Candida albicans GAL10 Bifunctional protein GAL10 [A0A1D8PCN0]

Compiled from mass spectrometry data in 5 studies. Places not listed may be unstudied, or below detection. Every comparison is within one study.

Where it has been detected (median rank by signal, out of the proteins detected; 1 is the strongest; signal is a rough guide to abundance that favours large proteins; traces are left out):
- cultured cells [#1300 of 3600 (3 studies, 610 to 1900)]
- bone marrow-derived macrophages (Mus musculus with Candida albicans) [#3100 of 9300 (1 study)]

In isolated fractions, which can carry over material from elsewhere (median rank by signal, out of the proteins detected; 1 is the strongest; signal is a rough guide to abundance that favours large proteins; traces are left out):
- cultured cells, mitochondria [#450 of 2000 (1 study)]

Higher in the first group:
- Candida albicans SC5314 cells; YNB-NAG vs YNB minimal medium: 4.4x (n=4)
- Candida albicans cells; gid4 deletion vs wild type, before copper stress: 1.6x (n=3)
- Candida albicans cells; gid4 deletion vs wild type, 60 min copper stress: 1.5x (n=2)

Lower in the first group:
- Candida albicans cells; 60 min copper stress vs before copper, wild type: 1.6x (n=2)